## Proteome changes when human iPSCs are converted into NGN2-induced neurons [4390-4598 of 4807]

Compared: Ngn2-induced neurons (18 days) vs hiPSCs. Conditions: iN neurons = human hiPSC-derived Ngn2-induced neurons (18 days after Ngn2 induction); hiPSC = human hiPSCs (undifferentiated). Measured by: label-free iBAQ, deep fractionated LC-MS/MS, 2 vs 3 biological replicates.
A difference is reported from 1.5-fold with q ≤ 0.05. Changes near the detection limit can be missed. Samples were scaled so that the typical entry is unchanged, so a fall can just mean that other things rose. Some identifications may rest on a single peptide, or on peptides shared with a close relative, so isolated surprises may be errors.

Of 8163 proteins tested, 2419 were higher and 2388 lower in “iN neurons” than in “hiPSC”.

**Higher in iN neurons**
gene_name	protein	fold_change	same_direction_in
EHBP1	EH domain-binding protein 1	1.9×	2/2
LMF2	Lipase maturation factor 2	1.9×	2/2
NDUFAF3	NADH dehydrogenase [ubiquinone] 1 alpha subcomplex assembly factor 3	1.9×	2/2
FOCAD	Focadhesin	1.9×	2/2
MOB2	MOB kinase activator 2	1.9×	2/2
BRD1	Bromodomain-containing protein 1	1.9×	2/2
ATP5PB	ATP synthase peripheral stalk subunit b, mitochondrial	1.9×	2/2
GRHPR	Glyoxylate reductase/hydroxypyruvate reductase	1.9×	2/2
CYRIB	CYFIP-related Rac1 interactor B	1.9×	2/2
PRKAG1	5'-AMP-activated protein kinase subunit gamma-1	1.9×	2/2
EIF4G3	Eukaryotic translation initiation factor 4 gamma 3	1.9×	2/2
PPP2R5E	Serine/threonine-protein phosphatase 2A 56 kDa regulatory subunit epsilon isoform	1.9×	2/2
UBE2V1	Ubiquitin-conjugating enzyme E2 variant 1	1.9×	2/2
SRPK2	SRSF protein kinase 2	1.9×	2/2
TRIM13	E3 ubiquitin-protein ligase TRIM13	1.9×	2/2
TMEM9	Proton-transporting V-type ATPase complex assembly regulator TMEM9	1.9×	2/2
DLG5	Disks large homolog 5	1.9×	2/2
COG5	Conserved oligomeric Golgi complex subunit 5	1.9×	2/2
VPS35	Vacuolar protein sorting-associated protein 35	1.9×	2/2
MAP1S	Microtubule-associated protein 1S	1.9×	2/2
TBCB	Tubulin-folding cofactor B	1.9×	2/2
PRPSAP2	Phosphoribosyl pyrophosphate synthase-associated protein 2	1.9×	2/2
IGSF8	Immunoglobulin superfamily member 8	1.9×	2/2
ACSL4	Long-chain-fatty-acid--CoA ligase 4	1.9×	2/2
SIRT3	NAD-dependent protein deacetylase sirtuin-3, mitochondrial	1.9×	2/2
CELF2	CUGBP Elav-like family member 2	1.9×	2/2
PC	Pyruvate carboxylase, mitochondrial	1.9×	2/2
LGALS3BP	Galectin-3-binding protein	1.9×	2/2
RBM4B	RNA-binding protein 4B	1.9×	2/2
MCTS1	Malignant T-cell-amplified sequence 1	1.9×	2/2
SLC25A29	Mitochondrial basic amino acids transporter	1.9×	2/2
SPG11	Spatacsin	1.9×	2/2
HMGCL	Hydroxymethylglutaryl-CoA lyase, mitochondrial	1.9×	2/2
FAM114A2	Protein FAM114A2	1.9×	2/2
COA3	Cytochrome c oxidase assembly factor 3 homolog, mitochondrial	1.9×	2/2
TRAPPC4	Trafficking protein particle complex subunit 4	1.9×	2/2
KCTD12	BTB/POZ domain-containing protein KCTD12	1.9×	2/2
THNSL1	Threonine synthase-like 1	1.9×	2/2
MAP4K4	Mitogen-activated protein kinase kinase kinase kinase 4	1.9×	2/2
ADD3	Gamma-adducin	1.9×	2/2
PCBP3	Poly(rC)-binding protein 3	1.9×	2/2
SPTAN1	Spectrin alpha chain, non-erythrocytic 1	1.9×	2/2
HSD17B12	Very-long-chain 3-oxoacyl-CoA reductase	1.9×	2/2
RAB14	Ras-related protein Rab-14	1.9×	2/2
FAF2	FAS-associated factor 2	1.9×	2/2
STAMBP	STAM-binding protein	1.9×	2/2
TUFM	Elongation factor Tu, mitochondrial	1.9×	2/2
DECR2	Peroxisomal 2,4-dienoyl-CoA reductase [(3E)-enoyl-CoA-producing]	1.9×	2/2
RNGTT	mRNA-capping enzyme	1.9×	2/2
NIT2	Omega-amidase NIT2	1.9×	2/2
TOP1	DNA topoisomerase 1	1.9×	2/2
ALDH4A1	Delta-1-pyrroline-5-carboxylate dehydrogenase, mitochondrial	1.9×	2/2
VAPB	Vesicle-associated membrane protein-associated protein B/C	1.8×	2/2
FAM169A	Soluble lamin-associated protein of 75 kDa	1.8×	2/2
GAPVD1	GTPase-activating protein and VPS9 domain-containing protein 1	1.8×	2/2
MAGED1	Melanoma-associated antigen D1	1.8×	2/2
DICER1	Endoribonuclease Dicer	1.8×	2/2
DPP9	Dipeptidyl peptidase 9	1.8×	2/2
DBNL	Drebrin-like protein	1.8×	2/2
GHITM	Growth hormone-inducible transmembrane protein	1.8×	2/2
EXOC2	Exocyst complex component 2	1.8×	2/2
GOT2	Aspartate aminotransferase, mitochondrial	1.8×	2/2
UBA5	Ubiquitin-like modifier-activating enzyme 5	1.8×	2/2
TBC1D22B	TBC1 domain family member 22B	1.8×	2/2
SON	Protein SON	1.8×	2/2
TSPAN3	Tetraspanin-3	1.8×	2/2
TNIK	TRAF2 and NCK-interacting protein kinase	1.8×	2/2
PRR36	Proline-rich protein 36	1.8×	2/2
VDAC1	Non-selective voltage-gated ion channel VDAC1	1.8×	2/2
NAPA	Alpha-soluble NSF attachment protein	1.8×	2/2
SLMAP	Sarcolemmal membrane-associated protein	1.8×	2/2
TRIM26	Tripartite motif-containing protein 26	1.8×	2/2
RPN1	Dolichyl-diphosphooligosaccharide--protein glycosyltransferase subunit 1	1.8×	2/2
CUL4B	Cullin-4B	1.8×	2/2
ACTR2	Actin-related protein 2	1.8×	2/2
SCYL2	SCY1-like protein 2	1.8×	2/2
IKBKB	Inhibitor of nuclear factor kappa-B kinase subunit beta	1.8×	2/2
CLPTM1	Putative lipid scramblase CLPTM1	1.8×	2/2
AMPD2	AMP deaminase 2	1.8×	2/2
MAP2K2	Dual specificity mitogen-activated protein kinase kinase 2	1.8×	2/2
NPEPPS	Puromycin-sensitive aminopeptidase	1.8×	2/2
MRPL46	Large ribosomal subunit protein mL46	1.8×	2/2
PHLDB1	Pleckstrin homology-like domain family B member 1	1.8×	2/2
TXNRD1	Thioredoxin reductase 1, cytoplasmic	1.8×	2/2
LCLAT1	Lysocardiolipin acyltransferase 1	1.8×	2/2
ABI1	Abl interactor 1	1.8×	2/2
WNK1	Serine/threonine-protein kinase WNK1	1.8×	2/2
RAB39A	Ras-related protein Rab-39A	1.8×	2/2
NDUFA8	NADH dehydrogenase [ubiquinone] 1 alpha subcomplex subunit 8	1.8×	2/2
EXOC5	Exocyst complex component 5	1.8×	2/2
NDUFV2	NADH dehydrogenase [ubiquinone] flavoprotein 2, mitochondrial	1.8×	2/2
AGL	Glycogen debranching enzyme	1.7×	2/2
CKAP5	Cytoskeleton-associated protein 5	1.7×	2/2
PLEC	Plectin	1.7×	2/2
ETFA	Electron transfer flavoprotein subunit alpha, mitochondrial	1.7×	2/2
GOT1	Aspartate aminotransferase, cytoplasmic	1.7×	2/2
ATP11C	Phospholipid-transporting ATPase IG	1.7×	2/2
SNX12	Sorting nexin-12	1.7×	2/2
ATP5F1E	ATP synthase F(1) complex subunit epsilon, mitochondrial	1.7×	2/2
RALBP1	RalA-binding protein 1	1.7×	2/2
CLSTN1	Calsyntenin-1	1.7×	2/2
PBXIP1	Pre-B-cell leukemia transcription factor-interacting protein 1	1.7×	2/2
MFN2	Mitofusin-2	1.7×	2/2
EXOC6B	Exocyst complex component 6B	1.7×	2/2

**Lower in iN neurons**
gene	description	fold_change	same_direction_in
DERA	Deoxyribose-phosphate aldolase	1.8×	2/2
FKBP4	Peptidyl-prolyl cis-trans isomerase FKBP4	1.8×	2/2
TBCA	Tubulin-specific chaperone A	1.7×	2/2
DDRGK1	DDRGK domain-containing protein 1	1.7×	2/2
STRBP	Spermatid perinuclear RNA-binding protein	1.7×	2/2
GAPDH	Glyceraldehyde-3-phosphate dehydrogenase	1.7×	2/2
MBD3	Methyl-CpG-binding domain protein 3	1.7×	2/2
SMARCD1	SWI/SNF-related matrix-associated actin-dependent regulator of chromatin subfamily D member 1	1.7×	2/2
NEK9	Serine/threonine-protein kinase Nek9	1.7×	2/2
LRWD1	Leucine-rich repeat and WD repeat-containing protein 1	1.7×	2/2
RBM22	Pre-mRNA-splicing factor RBM22	1.7×	2/2
CCT8	T-complex protein 1 subunit theta	1.7×	2/2
MRPS10	Small ribosomal subunit protein uS10m	1.7×	2/2
CPSF6	Cleavage and polyadenylation specificity factor subunit 6	1.7×	2/2
SRM	Spermidine synthase	1.7×	2/2
CNOT10	CCR4-NOT transcription complex subunit 10	1.7×	2/2
SOX2	Transcription factor SOX-2	1.7×	2/2
PUF60	Poly(U)-binding-splicing factor PUF60	1.7×	2/2
PQBP1	Polyglutamine-binding protein 1	1.7×	2/2
SMARCA5	SWI/SNF-related matrix-associated actin-dependent regulator of chromatin subfamily A member 5	1.7×	2/2
STK4	Serine/threonine-protein kinase 4	1.7×	2/2
CSDE1	Cold shock domain-containing protein E1	1.7×	2/2
BRAP	BRCA1-associated protein	1.7×	2/2
ATG5	Autophagy protein 5	1.7×	2/2
HSP90AA1	Heat shock protein HSP 90-alpha	1.7×	2/2
MAT2B	Methionine adenosyltransferase 2 subunit beta	1.7×	2/2
EPRS1	Bifunctional glutamate/proline--tRNA ligase	1.7×	2/2
MEX3A	RNA-binding protein MEX3A	1.7×	2/2
MARS1	Methionine--tRNA ligase, cytoplasmic	1.7×	2/2
OXA1L	Mitochondrial inner membrane protein OXA1L	1.7×	2/2
RPL10	Large ribosomal subunit protein uL16	1.7×	2/2
CLTA	Clathrin light chain A	1.7×	2/2
DDX24	ATP-dependent RNA helicase DDX24	1.7×	2/2
UBE4B	Ubiquitin conjugation factor E4 B	1.7×	2/2
PGRMC1	Membrane-associated progesterone receptor component 1	1.7×	2/2
CASKIN2	Caskin-2	1.7×	2/2
EED	Polycomb protein EED	1.7×	2/2
SIRT5	NAD-dependent protein deacylase sirtuin-5, mitochondrial	1.7×	2/2
DCUN1D5	DCN1-like protein 5	1.7×	2/2
CCDC6	Coiled-coil domain-containing protein 6	1.7×	2/2
TXNL1	Thioredoxin-like protein 1	1.7×	2/2
KPNA6	Importin subunit alpha-7	1.7×	2/2
PCYT1A	Choline-phosphate cytidylyltransferase A	1.7×	2/2
PSME4	Proteasome activator complex subunit 4	1.7×	2/2
NUP214	Nuclear pore complex protein Nup214	1.7×	2/2
TXNDC9	Thioredoxin domain-containing protein 9	1.7×	2/2
RCN1	Reticulocalbin-1	1.7×	2/2
MID1	E3 ubiquitin-protein ligase Midline-1	1.7×	2/2
MRPL45	Large ribosomal subunit protein mL45	1.7×	2/2
ADAR	Double-stranded RNA-specific adenosine deaminase	1.7×	2/2
WBP11	WW domain-binding protein 11	1.7×	2/2
SUGT1	Protein SGT1 homolog	1.7×	2/2
MRPL16	Large ribosomal subunit protein uL16m	1.7×	2/2
UTP11	Probable U3 small nucleolar RNA-associated protein 11	1.7×	2/2
POLR1C	DNA-directed RNA polymerases I and III subunit RPAC1	1.7×	2/2
NXF1	Nuclear RNA export factor 1	1.7×	2/2
NUP58	Nucleoporin p58/p45	1.7×	2/2
PELP1	Proline-, glutamic acid- and leucine-rich protein 1	1.7×	2/2
ZC3H7A	Zinc finger CCCH domain-containing protein 7A	1.7×	2/2
KIFBP	KIF-binding protein	1.7×	2/2
TMEM167A	Protein kish-A	1.7×	2/2
MRPS18B	Small ribosomal subunit protein mS40	1.7×	2/2
PIR	Pirin	1.7×	2/2
UBE2N	Ubiquitin-conjugating enzyme E2 N	1.7×	2/2
NIBAN2	Protein Niban 2	1.7×	2/2
KPNB1	Importin subunit beta-1	1.7×	2/2
LRPPRC	Leucine-rich PPR motif-containing protein, mitochondrial	1.7×	2/2
EIF4A2	Eukaryotic initiation factor 4A-II	1.7×	2/2
PDS5A	Sister chromatid cohesion protein PDS5 homolog A	1.7×	2/2
HSPA2	Heat shock-related 70 kDa protein 2	1.7×	2/2
PML	Protein PML	1.7×	2/2
PRDX1	Peroxiredoxin-1	1.7×	2/2
MDC1	Mediator of DNA damage checkpoint protein 1	1.7×	2/2
PPM1B	Protein phosphatase 1B	1.7×	2/2
ZNF185	Zinc finger protein 185	1.7×	2/2
HSD17B7	3-keto-steroid reductase/17-beta-hydroxysteroid dehydrogenase 7	1.7×	2/2
MLEC	Malectin	1.7×	2/2
PPIL1	Peptidyl-prolyl cis-trans isomerase-like 1	1.7×	2/2
RBM14	RNA-binding protein 14	1.7×	2/2
LUC7L	Putative RNA-binding protein Luc7-like 1	1.7×	2/2
PCK2	Phosphoenolpyruvate carboxykinase [GTP], mitochondrial	1.7×	2/2
SNX5	Sorting nexin-5	1.7×	2/2
PDLIM5	PDZ and LIM domain protein 5	1.7×	2/2
SEPTIN9	Septin-9	1.7×	2/2
HNRNPA2B1	Heterogeneous nuclear ribonucleoproteins A2/B1	1.7×	2/2
ZMYM4	Zinc finger MYM-type protein 4	1.7×	2/2
RSBN1	Lysine-specific demethylase 9	1.7×	2/2
RPS16	Small ribosomal subunit protein uS9	1.6×	2/2
DDX3Y	ATP-dependent RNA helicase DDX3Y	1.6×	2/2
TFAM	Transcription factor A, mitochondrial	1.6×	2/2
RPL32	Large ribosomal subunit protein eL32	1.6×	2/2
VPS4B	Vacuolar protein sorting-associated protein 4B	1.6×	2/2
RNPEP	Aminopeptidase B	1.6×	2/2
DYNLL1	Dynein light chain 1, cytoplasmic	1.6×	2/2
PAF1	RNA polymerase II-associated factor 1 homolog	1.6×	2/2
ZNF462	Zinc finger protein 462	1.6×	2/2
UBA2	SUMO-activating enzyme subunit 2	1.6×	2/2
DDX6	Probable ATP-dependent RNA helicase DDX6	1.6×	2/2
ZMPSTE24	CAAX prenyl protease 1 homolog	1.6×	2/2
ATP1A1	Sodium/potassium-transporting ATPase subunit alpha-1	1.6×	2/2
TNKS1BP1	182 kDa tankyrase-1-binding protein	1.6×	2/2
LAMC1	Laminin subunit gamma-1	1.6×	2/2
PSMD1	26S proteasome non-ATPase regulatory subunit 1	1.6×	2/2
ZNF326	DBIRD complex subunit ZNF326	1.6×	2/2
RBM12	RNA-binding protein 12	1.6×	2/2